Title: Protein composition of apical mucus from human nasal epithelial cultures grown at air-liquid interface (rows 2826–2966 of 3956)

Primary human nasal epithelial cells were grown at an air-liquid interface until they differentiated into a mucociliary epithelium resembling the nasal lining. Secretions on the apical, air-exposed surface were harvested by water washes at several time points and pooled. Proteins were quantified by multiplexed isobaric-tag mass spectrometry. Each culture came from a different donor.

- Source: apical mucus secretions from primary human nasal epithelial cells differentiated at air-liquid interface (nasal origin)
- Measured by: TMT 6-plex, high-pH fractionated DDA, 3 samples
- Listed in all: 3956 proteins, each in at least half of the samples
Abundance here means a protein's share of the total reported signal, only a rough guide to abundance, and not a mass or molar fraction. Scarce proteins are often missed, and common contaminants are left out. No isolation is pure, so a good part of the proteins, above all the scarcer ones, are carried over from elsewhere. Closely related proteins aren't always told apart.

{"rank": 2826, "gene": "OSCP1", "accession": "Q8WVF1", "protein name": "Protein OSCP1", "amount (ppm)": 7.1, "annotated in": "basal cell membrane"}
{"rank": 2827, "gene": "MMUT", "accession": "P22033", "protein name": "Methylmalonyl-CoA mutase, mitochondrial", "amount (ppm)": 7.1, "annotated in": "mitochondrion and cytoplasm"}
{"rank": 2828, "gene": "RIDA", "accession": "P52758", "protein name": "2-iminobutanoate/2-iminopropanoate deaminase", "amount (ppm)": 7.1, "annotated in": "cytoplasm and nucleus"}
{"rank": 2829, "gene": "DGLUCY", "accession": "Q7Z3D6", "protein name": "D-glutamate cyclase, mitochondrial", "amount (ppm)": 7.1, "annotated in": "mitochondrion"}
{"rank": 2830, "gene": "UNC13B", "accession": "O14795", "protein name": "Protein unc-13 homolog B", "amount (ppm)": 7, "annotated in": "cytoplasm and membrane"}
{"rank": 2831, "gene": "ZFYVE19", "accession": "Q96K21", "protein name": "Abscission/NoCut checkpoint regulator", "amount (ppm)": 7, "annotated in": "cytoplasm and cytoskeleton"}
{"rank": 2832, "gene": "SELENOP", "accession": "P49908", "protein name": "Selenoprotein P", "amount (ppm)": 7, "annotated in": "secreted"}
{"rank": 2833, "gene": "GOLM2", "accession": "Q6P4E1", "protein name": "Protein GOLM2", "amount (ppm)": 7, "annotated in": "membrane"}
{"rank": 2834, "gene": "LUC7L3", "accession": "O95232", "protein name": "Luc7-like protein 3", "amount (ppm)": 7, "annotated in": "nucleus"}
{"rank": 2835, "gene": "ACTL6A", "accession": "O96019", "protein name": "Actin-like protein 6A", "amount (ppm)": 6.9, "annotated in": "nucleus"}
{"rank": 2836, "gene": "EMC10", "accession": "Q5UCC4", "protein name": "ER membrane protein complex subunit 10", "amount (ppm)": 6.9, "annotated in": "endoplasmic reticulum and secreted"}
{"rank": 2837, "gene": "RALGAPA2", "accession": "Q2PPJ7", "protein name": "Ral GTPase-activating protein subunit alpha-2", "amount (ppm)": 6.9, "annotated in": "cytoplasm"}
{"rank": 2838, "gene": "DYNC2H1", "accession": "Q8NCM8", "protein name": "Cytoplasmic dynein 2 heavy chain 1", "amount (ppm)": 6.9, "annotated in": "cytoplasm and cytoskeleton"}
{"rank": 2839, "gene": "SMURF1", "accession": "Q9HCE7", "protein name": "E3 ubiquitin-protein ligase SMURF1", "amount (ppm)": 6.9, "annotated in": "cytoplasm and cell membrane"}
{"rank": 2840, "gene": "PRKCZ", "accession": "Q05513", "protein name": "Protein kinase C zeta type", "amount (ppm)": 6.9, "annotated in": "cytoplasm and endosome"}
{"rank": 2841, "gene": "ATXN2L", "accession": "Q8WWM7", "protein name": "Ataxin-2-like protein", "amount (ppm)": 6.9, "annotated in": "membrane and cytoplasm"}
{"rank": 2842, "gene": "EBP", "accession": "Q15125", "protein name": "3-beta-hydroxysteroid-Delta(8),Delta(7)-isomerase", "amount (ppm)": 6.9, "annotated in": "endoplasmic reticulum and nucleus"}
{"rank": 2843, "gene": "TBC1D9B", "accession": "Q66K14", "protein name": "TBC1 domain family member 9B", "amount (ppm)": 6.9, "annotated in": "membrane"}
{"rank": 2844, "gene": "TLNRD1", "accession": "Q9H1K6", "protein name": "Talin rod domain-containing protein 1", "amount (ppm)": 6.9, "annotated in": ""}
{"rank": 2845, "gene": "RAB22A", "accession": "Q9UL26", "protein name": "Ras-related protein Rab-22A", "amount (ppm)": 6.9, "annotated in": "endosome membrane and cell membrane"}
{"rank": 2846, "gene": "TMEM165", "accession": "Q9HC07", "protein name": "Putative divalent cation/proton antiporter TMEM165", "amount (ppm)": 6.8, "annotated in": "Golgi"}
{"rank": 2847, "gene": "ILVBL", "accession": "A1L0T0", "protein name": "2-hydroxyacyl-CoA lyase 2", "amount (ppm)": 6.8, "annotated in": "endoplasmic reticulum"}
{"rank": 2848, "gene": "HLA-DPB1", "accession": "P04440", "protein name": "HLA class II histocompatibility antigen, DP beta 1 chain", "amount (ppm)": 6.8, "annotated in": "cell membrane and endoplasmic reticulum"}
{"rank": 2849, "gene": "EIF2B2", "accession": "P49770", "protein name": "Translation initiation factor eIF2B subunit beta", "amount (ppm)": 6.8, "annotated in": "cytoplasm and cytosol"}
{"rank": 2850, "gene": "MMAB", "accession": "Q96EY8", "protein name": "Corrinoid adenosyltransferase MMAB", "amount (ppm)": 6.8, "annotated in": "mitochondrion"}
{"rank": 2851, "gene": "CETN2", "accession": "P41208", "protein name": "Centrin-2", "amount (ppm)": 6.8, "annotated in": "cytoplasm and cytoskeleton"}
{"rank": 2852, "gene": "NUDT19", "accession": "A8MXV4", "protein name": "Acyl-coenzyme A diphosphatase NUDT19", "amount (ppm)": 6.8, "annotated in": "peroxisome"}
{"rank": 2853, "gene": "NUP85", "accession": "Q9BW27", "protein name": "Nuclear pore complex protein Nup85", "amount (ppm)": 6.8, "annotated in": "nucleus and nuclear pore complex"}
{"rank": 2854, "gene": "IL1RL1", "accession": "Q01638", "protein name": "Interleukin-1 receptor-like 1", "amount (ppm)": 6.8, "annotated in": "cell membrane and secreted"}
{"rank": 2855, "gene": "RBKS", "accession": "Q9H477", "protein name": "Ribokinase", "amount (ppm)": 6.8, "annotated in": "cytoplasm and nucleus"}
{"rank": 2856, "gene": "ITGA6", "accession": "P23229", "protein name": "Integrin alpha-6", "amount (ppm)": 6.8, "annotated in": "cell membrane"}
{"rank": 2857, "gene": "GGPS1", "accession": "O95749", "protein name": "Geranylgeranyl pyrophosphate synthase", "amount (ppm)": 6.8, "annotated in": "cytoplasm and perinuclear region"}
{"rank": 2858, "gene": "AMPD2", "accession": "Q01433", "protein name": "AMP deaminase 2", "amount (ppm)": 6.8, "annotated in": ""}
{"rank": 2859, "gene": "TBL1X", "accession": "O60907", "protein name": "F-box-like/WD repeat-containing protein TBL1X", "amount (ppm)": 6.8, "annotated in": "nucleus"}
{"rank": 2860, "gene": "GALC", "accession": "P54803", "protein name": "Galactocerebrosidase", "amount (ppm)": 6.8, "annotated in": "lysosome"}
{"rank": 2861, "gene": "PPP1R16B", "accession": "Q96T49", "protein name": "Protein phosphatase 1 regulatory inhibitor subunit 16B", "amount (ppm)": 6.8, "annotated in": "cell membrane and nucleus"}
{"rank": 2862, "gene": "OSGEP", "accession": "Q9NPF4", "protein name": "tRNA N6-adenosine threonylcarbamoyltransferase", "amount (ppm)": 6.8, "annotated in": "cytoplasm and nucleus"}
{"rank": 2863, "gene": "SQSTM1", "accession": "Q13501", "protein name": "Sequestosome-1", "amount (ppm)": 6.8, "annotated in": "cytoplasmic vesicle and autophagosome"}
{"rank": 2864, "gene": "CARS2", "accession": "Q9HA77", "protein name": "Probable cysteine--tRNA ligase, mitochondrial", "amount (ppm)": 6.7, "annotated in": "mitochondrion"}
{"rank": 2865, "gene": "WDR11", "accession": "Q9BZH6", "protein name": "WD repeat-containing protein 11", "amount (ppm)": 6.7, "annotated in": "cytoplasm and cytoskeleton"}
{"rank": 2866, "gene": "ADSL", "accession": "P30566", "protein name": "Adenylosuccinate lyase", "amount (ppm)": 6.7, "annotated in": ""}
{"rank": 2867, "gene": "RYR1", "accession": "P21817", "protein name": "Ryanodine receptor 1", "amount (ppm)": 6.7, "annotated in": "sarcoplasmic reticulum membrane"}
{"rank": 2868, "gene": "AIP", "accession": "O00170", "protein name": "AH receptor-interacting protein", "amount (ppm)": 6.7, "annotated in": "cytoplasm"}
{"rank": 2869, "gene": "DPM1", "accession": "O60762", "protein name": "Dolichol-phosphate mannosyltransferase subunit 1", "amount (ppm)": 6.7, "annotated in": "endoplasmic reticulum"}
{"rank": 2870, "gene": "FKBP9", "accession": "O95302", "protein name": "Peptidyl-prolyl cis-trans isomerase FKBP9", "amount (ppm)": 6.7, "annotated in": "endoplasmic reticulum"}
{"rank": 2871, "gene": "TRA2A", "accession": "Q13595", "protein name": "Transformer-2 protein homolog alpha", "amount (ppm)": 6.7, "annotated in": "nucleus"}
{"rank": 2872, "gene": "ARSB", "accession": "P15848", "protein name": "Arylsulfatase B", "amount (ppm)": 6.7, "annotated in": "lysosome and cell surface"}
{"rank": 2873, "gene": "DEK", "accession": "P35659", "protein name": "Protein DEK", "amount (ppm)": 6.7, "annotated in": "nucleus"}
{"rank": 2874, "gene": "SMURF2", "accession": "Q9HAU4", "protein name": "E3 ubiquitin-protein ligase SMURF2", "amount (ppm)": 6.7, "annotated in": "nucleus and cytoplasm"}
{"rank": 2875, "gene": "BBS7", "accession": "Q8IWZ6", "protein name": "BBSome complex member BBS7", "amount (ppm)": 6.7, "annotated in": "cell projection and cilium membrane"}
{"rank": 2876, "gene": "SPRYD4", "accession": "Q8WW59", "protein name": "SPRY domain-containing protein 4", "amount (ppm)": 6.7, "annotated in": ""}
{"rank": 2877, "gene": "RELCH", "accession": "Q9P260", "protein name": "RAB11-binding protein RELCH", "amount (ppm)": 6.7, "annotated in": "recycling endosome and Golgi"}
{"rank": 2878, "gene": "IKBIP", "accession": "Q70UQ0", "protein name": "Inhibitor of nuclear factor kappa-B kinase-interacting protein", "amount (ppm)": 6.7, "annotated in": "endoplasmic reticulum"}
{"rank": 2879, "gene": "MOCS2", "accession": "O96007", "protein name": "Molybdopterin synthase catalytic subunit", "amount (ppm)": 6.7, "annotated in": "cytoplasm and cytosol"}
{"rank": 2880, "gene": "IRF6", "accession": "O14896", "protein name": "Interferon regulatory factor 6", "amount (ppm)": 6.7, "annotated in": "nucleus and cytoplasm"}
{"rank": 2881, "gene": "SEC13", "accession": "P55735", "protein name": "Protein SEC13 homolog", "amount (ppm)": 6.7, "annotated in": "cytoplasmic vesicle and copii-coated vesicle membrane"}
{"rank": 2882, "gene": "ZDHHC2", "accession": "Q9UIJ5", "protein name": "Palmitoyltransferase ZDHHC2", "amount (ppm)": 6.6, "annotated in": "postsynaptic density and postsynaptic recycling endosome membrane"}
{"rank": 2883, "gene": "TUB", "accession": "P50607", "protein name": "Tubby protein homolog", "amount (ppm)": 6.6, "annotated in": "cytoplasm and nucleus"}
{"rank": 2884, "gene": "TEAD2", "accession": "Q15562", "protein name": "Transcriptional enhancer factor TEF-4", "amount (ppm)": 6.6, "annotated in": "nucleus"}
{"rank": 2885, "gene": "FAHD1", "accession": "Q6P587", "protein name": "Oxaloacetate tautomerase FAHD1, mitochondrial", "amount (ppm)": 6.6, "annotated in": "mitochondrion and cytoplasm"}
{"rank": 2886, "gene": "DERA", "accession": "Q9Y315", "protein name": "Deoxyribose-phosphate aldolase", "amount (ppm)": 6.6, "annotated in": "cytoplasm and cytoplasmic granule"}
{"rank": 2887, "gene": "TAP2", "accession": "Q03519", "protein name": "Antigen peptide transporter 2", "amount (ppm)": 6.6, "annotated in": "endoplasmic reticulum"}
{"rank": 2888, "gene": "SMAD2", "accession": "Q15796", "protein name": "Mothers against decapentaplegic homolog 2", "amount (ppm)": 6.6, "annotated in": "cytoplasm and nucleus"}
{"rank": 2889, "gene": "PCDHA8", "accession": "Q9Y5H6", "protein name": "Protocadherin alpha-8", "amount (ppm)": 6.6, "annotated in": "cell membrane"}
{"rank": 2890, "gene": "ENPP3", "accession": "O14638", "protein name": "Ectonucleotide pyrophosphatase/phosphodiesterase family member 3", "amount (ppm)": 6.5, "annotated in": "cell membrane and apical cell membrane"}
{"rank": 2891, "gene": "YARS2", "accession": "Q9Y2Z4", "protein name": "Tyrosine--tRNA ligase, mitochondrial", "amount (ppm)": 6.5, "annotated in": "mitochondrion"}
{"rank": 2892, "gene": "TNFRSF21", "accession": "O75509", "protein name": "Tumor necrosis factor receptor superfamily member 21", "amount (ppm)": 6.5, "annotated in": "cell membrane"}
{"rank": 2893, "gene": "SIRT2", "accession": "Q8IXJ6", "protein name": "NAD-dependent protein deacetylase sirtuin-2", "amount (ppm)": 6.5, "annotated in": "nucleus and cytoplasm"}
{"rank": 2894, "gene": "PRRC2C", "accession": "Q9Y520", "protein name": "Protein PRRC2C", "amount (ppm)": 6.5, "annotated in": "cytoplasm and stress granule"}
{"rank": 2895, "gene": "RETSAT", "accession": "Q6NUM9", "protein name": "All-trans-retinol 13,14-reductase", "amount (ppm)": 6.5, "annotated in": "endoplasmic reticulum"}
{"rank": 2896, "gene": "REL", "accession": "Q04864", "protein name": "Proto-oncogene c-Rel", "amount (ppm)": 6.5, "annotated in": "nucleus"}
{"rank": 2897, "gene": "CBFB", "accession": "Q13951", "protein name": "Core-binding factor subunit beta", "amount (ppm)": 6.5, "annotated in": "nucleus"}
{"rank": 2898, "gene": "VPS35L", "accession": "Q7Z3J2", "protein name": "VPS35 endosomal protein-sorting factor-like", "amount (ppm)": 6.5, "annotated in": "membrane and endosome"}
{"rank": 2899, "gene": "DIP2C", "accession": "Q9Y2E4", "protein name": "Disco-interacting protein 2 homolog C", "amount (ppm)": 6.5, "annotated in": ""}
{"rank": 2900, "gene": "THSD4", "accession": "Q6ZMP0", "protein name": "Thrombospondin type-1 domain-containing protein 4", "amount (ppm)": 6.5, "annotated in": "secreted and extracellular space"}
{"rank": 2901, "gene": "SPCS3", "accession": "P61009", "protein name": "Signal peptidase complex subunit 3", "amount (ppm)": 6.5, "annotated in": "endoplasmic reticulum"}
{"rank": 2902, "gene": "NOS1AP", "accession": "O75052", "protein name": "Carboxyl-terminal PDZ ligand of neuronal nitric oxide synthase protein", "amount (ppm)": 6.5, "annotated in": "cell projection and filopodium"}
{"rank": 2903, "gene": "CSPG4", "accession": "Q6UVK1", "protein name": "Chondroitin sulfate proteoglycan 4", "amount (ppm)": 6.5, "annotated in": "cell membrane and apical cell membrane"}
{"rank": 2904, "gene": "PMPCA", "accession": "Q10713", "protein name": "Mitochondrial-processing peptidase subunit alpha", "amount (ppm)": 6.5, "annotated in": "mitochondrion"}
{"rank": 2905, "gene": "APPL1", "accession": "Q9UKG1", "protein name": "DCC-interacting protein 13-alpha", "amount (ppm)": 6.5, "annotated in": "early endosome membrane and nucleus"}
{"rank": 2906, "gene": "OCLN", "accession": "Q16625", "protein name": "Occludin", "amount (ppm)": 6.5, "annotated in": "cell membrane and cell junction"}
{"rank": 2907, "gene": "PDE12", "accession": "Q6L8Q7", "protein name": "2',5'-phosphodiesterase 12", "amount (ppm)": 6.5, "annotated in": "mitochondrion"}
{"rank": 2908, "gene": "SF1", "accession": "Q15637", "protein name": "Splicing factor 1", "amount (ppm)": 6.5, "annotated in": "nucleus"}
{"rank": 2909, "gene": "FAM3A", "accession": "P98173", "protein name": "Protein FAM3A", "amount (ppm)": 6.5, "annotated in": "secreted"}
{"rank": 2910, "gene": "GIGYF2", "accession": "Q6Y7W6", "protein name": "GRB10-interacting GYF protein 2", "amount (ppm)": 6.4, "annotated in": ""}
{"rank": 2911, "gene": "PTGES2", "accession": "Q9H7Z7", "protein name": "Prostaglandin E synthase 2", "amount (ppm)": 6.4, "annotated in": "Golgi and cytoplasm"}
{"rank": 2912, "gene": "IFT81", "accession": "Q8WYA0", "protein name": "Intraflagellar transport protein 81 homolog", "amount (ppm)": 6.4, "annotated in": "cell projection and cilium"}
{"rank": 2913, "gene": "CHUK", "accession": "O15111", "protein name": "Inhibitor of nuclear factor kappa-B kinase subunit alpha", "amount (ppm)": 6.4, "annotated in": "cytoplasm and nucleus"}
{"rank": 2914, "gene": "B3GNT9", "accession": "Q6UX72", "protein name": "UDP-GlcNAc:betaGal beta-1,3-N-acetylglucosaminyltransferase 9", "amount (ppm)": 6.4, "annotated in": "Golgi"}
{"rank": 2915, "gene": "ABCC1", "accession": "P33527", "protein name": "Multidrug resistance-associated protein 1", "amount (ppm)": 6.4, "annotated in": "cell membrane and basolateral cell membrane"}
{"rank": 2916, "gene": "GSTM3", "accession": "P21266", "protein name": "Glutathione S-transferase Mu 3", "amount (ppm)": 6.4, "annotated in": "cytoplasm"}
{"rank": 2917, "gene": "SHMT1", "accession": "P34896", "protein name": "Serine hydroxymethyltransferase, cytosolic", "amount (ppm)": 6.3, "annotated in": "cytoplasm"}
{"rank": 2918, "gene": "SLITRK6", "accession": "Q9H5Y7", "protein name": "SLIT and NTRK-like protein 6", "amount (ppm)": 6.3, "annotated in": "cell membrane"}
{"rank": 2919, "gene": "DPCD", "accession": "Q9BVM2", "protein name": "Protein DPCD", "amount (ppm)": 6.3, "annotated in": ""}
{"rank": 2920, "gene": "IDH3G", "accession": "P51553", "protein name": "Isocitrate dehydrogenase [NAD] subunit gamma, mitochondrial", "amount (ppm)": 6.3, "annotated in": "mitochondrion"}
{"rank": 2921, "gene": "LEMD2", "accession": "Q8NC56", "protein name": "LEM domain-containing protein 2", "amount (ppm)": 6.3, "annotated in": "nucleus and cytoplasm"}
{"rank": 2922, "gene": "RAPH1", "accession": "Q70E73", "protein name": "Ras-associated and pleckstrin homology domains-containing protein 1", "amount (ppm)": 6.3, "annotated in": "cell membrane and cell projection"}
{"rank": 2923, "gene": "VSNL1", "accession": "P62760", "protein name": "Visinin-like protein 1", "amount (ppm)": 6.3, "annotated in": ""}
{"rank": 2924, "gene": "MICOS13", "accession": "Q5XKP0", "protein name": "MICOS complex subunit MIC13", "amount (ppm)": 6.3, "annotated in": "mitochondrion"}
{"rank": 2925, "gene": "SFXN3", "accession": "Q9BWM7", "protein name": "Sideroflexin-3", "amount (ppm)": 6.3, "annotated in": "mitochondrion"}
{"rank": 2926, "gene": "TBK1", "accession": "Q9UHD2", "protein name": "Serine/threonine-protein kinase TBK1", "amount (ppm)": 6.3, "annotated in": "cytoplasm"}
{"rank": 2927, "gene": "MGAT3", "accession": "Q09327", "protein name": "Beta-1,4-mannosyl-glycoprotein 4-beta-N-acetylglucosaminyltransferase", "amount (ppm)": 6.3, "annotated in": "Golgi"}
{"rank": 2928, "gene": "RBM39", "accession": "Q14498", "protein name": "RNA-binding protein 39", "amount (ppm)": 6.2, "annotated in": "nucleus"}
{"rank": 2929, "gene": "HOOK1", "accession": "Q9UJC3", "protein name": "Protein Hook homolog 1", "amount (ppm)": 6.2, "annotated in": "cytoplasm and cytoskeleton"}
{"rank": 2930, "gene": "SENP8", "accession": "Q96LD8", "protein name": "Sentrin-specific protease 8", "amount (ppm)": 6.2, "annotated in": ""}
{"rank": 2931, "gene": "PTPN1", "accession": "P18031", "protein name": "Tyrosine-protein phosphatase non-receptor type 1", "amount (ppm)": 6.2, "annotated in": "endoplasmic reticulum"}
{"rank": 2932, "gene": "LSM2", "accession": "Q9Y333", "protein name": "U6 snRNA-associated Sm-like protein LSm2", "amount (ppm)": 6.2, "annotated in": "nucleus"}
{"rank": 2933, "gene": "CSTF1", "accession": "Q05048", "protein name": "Cleavage stimulation factor subunit 1", "amount (ppm)": 6.2, "annotated in": "nucleus"}
{"rank": 2934, "gene": "POLR2H", "accession": "P52434", "protein name": "DNA-directed RNA polymerases I, II, and III subunit RPABC3", "amount (ppm)": 6.2, "annotated in": "nucleus and nucleolus"}
{"rank": 2935, "gene": "LRRC59", "accession": "Q96AG4", "protein name": "Leucine-rich repeat-containing protein 59", "amount (ppm)": 6.2, "annotated in": "microsome membrane and endoplasmic reticulum"}
{"rank": 2936, "gene": "ADGRG1", "accession": "Q9Y653", "protein name": "Adhesion G-protein coupled receptor G1", "amount (ppm)": 6.2, "annotated in": "cell membrane and secreted"}
{"rank": 2937, "gene": "PRNP", "accession": "P04156", "protein name": "Major prion protein", "amount (ppm)": 6.2, "annotated in": "cell membrane and Golgi"}
{"rank": 2938, "gene": "STAT2", "accession": "P52630", "protein name": "Signal transducer and activator of transcription 2", "amount (ppm)": 6.1, "annotated in": "cytoplasm and nucleus"}
{"rank": 2939, "gene": "SETD7", "accession": "Q8WTS6", "protein name": "Histone-lysine N-methyltransferase SETD7", "amount (ppm)": 6.1, "annotated in": "nucleus and chromosome"}
{"rank": 2940, "gene": "APH1A", "accession": "Q96BI3", "protein name": "Gamma-secretase subunit APH-1A", "amount (ppm)": 6.1, "annotated in": "endoplasmic reticulum and Golgi"}
{"rank": 2941, "gene": "LUZP1", "accession": "Q86V48", "protein name": "Leucine zipper protein 1", "amount (ppm)": 6.1, "annotated in": "cytoplasm and cytoskeleton"}
{"rank": 2942, "gene": "MROH1", "accession": "Q8NDA8", "protein name": "Maestro heat-like repeat-containing protein family member 1", "amount (ppm)": 6.1, "annotated in": "lysosome"}
{"rank": 2943, "gene": "SNTB2", "accession": "Q13425", "protein name": "Beta-2-syntrophin", "amount (ppm)": 6.1, "annotated in": "membrane and cytoplasmic vesicle"}
{"rank": 2944, "gene": "SCYL2", "accession": "Q6P3W7", "protein name": "SCY1-like protein 2", "amount (ppm)": 6.1, "annotated in": "cytoplasmic vesicle and clathrin-coated vesicle"}
{"rank": 2945, "gene": "PTK6", "accession": "Q13882", "protein name": "Protein-tyrosine kinase 6", "amount (ppm)": 6.1, "annotated in": "cytoplasm and nucleus"}
{"rank": 2946, "gene": "PMVK", "accession": "Q15126", "protein name": "Phosphomevalonate kinase", "amount (ppm)": 6.1, "annotated in": "cytoplasm and cytosol"}
{"rank": 2947, "gene": "RSPRY1", "accession": "Q96DX4", "protein name": "RING finger and SPRY domain-containing protein 1", "amount (ppm)": 6.1, "annotated in": "secreted"}
{"rank": 2948, "gene": "KEAP1", "accession": "Q14145", "protein name": "Kelch-like ECH-associated protein 1", "amount (ppm)": 6.1, "annotated in": "cytoplasm and nucleus"}
{"rank": 2949, "gene": "LY75", "accession": "O60449", "protein name": "Lymphocyte antigen 75", "amount (ppm)": 6.1, "annotated in": "membrane"}
{"rank": 2950, "gene": "PYCARD", "accession": "Q9ULZ3", "protein name": "Apoptosis-associated speck-like protein containing a CARD", "amount (ppm)": 6.1, "annotated in": "cytoplasm and inflammasome"}
{"rank": 2951, "gene": "NUP54", "accession": "Q7Z3B4", "protein name": "Nucleoporin p54", "amount (ppm)": 6.1, "annotated in": "nucleus and nuclear pore complex"}
{"rank": 2952, "gene": "NPEPL1", "accession": "Q8NDH3", "protein name": "Probable aminopeptidase NPEPL1", "amount (ppm)": 6, "annotated in": ""}
{"rank": 2953, "gene": "C1QTNF5", "accession": "Q9BXJ0", "protein name": "Complement C1q tumor necrosis factor-related protein 5", "amount (ppm)": 6, "annotated in": "secreted"}
{"rank": 2954, "gene": "PLBD1", "accession": "Q6P4A8", "protein name": "Phospholipase B-like 1", "amount (ppm)": 6, "annotated in": "lysosome"}
{"rank": 2955, "gene": "ACP5", "accession": "P13686", "protein name": "Tartrate-resistant acid phosphatase type 5", "amount (ppm)": 6, "annotated in": "lysosome"}
{"rank": 2956, "gene": "SLC35F6", "accession": "Q8N357", "protein name": "Solute carrier family 35 member F6", "amount (ppm)": 6, "annotated in": "mitochondrion and lysosome"}
{"rank": 2957, "gene": "SPAG6", "accession": "O75602", "protein name": "Sperm-associated antigen 6", "amount (ppm)": 6, "annotated in": "cytoplasm and cytoskeleton"}
{"rank": 2958, "gene": "DIS3L2", "accession": "Q8IYB7", "protein name": "DIS3-like exonuclease 2", "amount (ppm)": 6, "annotated in": "cytoplasm and p-body"}
{"rank": 2959, "gene": "ALPL", "accession": "P05186", "protein name": "Alkaline phosphatase, tissue-nonspecific isozyme", "amount (ppm)": 6, "annotated in": "cell membrane and extracellular vesicle membrane"}
{"rank": 2960, "gene": "SETD3", "accession": "Q86TU7", "protein name": "Actin-histidine N-methyltransferase", "amount (ppm)": 6, "annotated in": "cytoplasm and nucleus"}
{"rank": 2961, "gene": "GDE1", "accession": "Q9NZC3", "protein name": "Glycerophosphodiester phosphodiesterase 1", "amount (ppm)": 6, "annotated in": "cell membrane and cytoplasmic vesicle membrane"}
{"rank": 2962, "gene": "CASP8", "accession": "Q14790", "protein name": "Caspase-8", "amount (ppm)": 6, "annotated in": "cytoplasm and nucleus"}
{"rank": 2963, "gene": "MINDY1", "accession": "Q8N5J2", "protein name": "Ubiquitin carboxyl-terminal hydrolase MINDY-1", "amount (ppm)": 6, "annotated in": ""}
{"rank": 2964, "gene": "INF2", "accession": "Q27J81", "protein name": "Inverted formin-2", "amount (ppm)": 6, "annotated in": "cytoplasm and perinuclear region"}
{"rank": 2965, "gene": "NDNF", "accession": "Q8TB73", "protein name": "Protein NDNF", "amount (ppm)": 6, "annotated in": "secreted"}
{"rank": 2966, "gene": "HDHD3", "accession": "Q9BSH5", "protein name": "Haloacid dehalogenase-like hydrolase domain-containing protein 3", "amount (ppm)": 6, "annotated in": ""}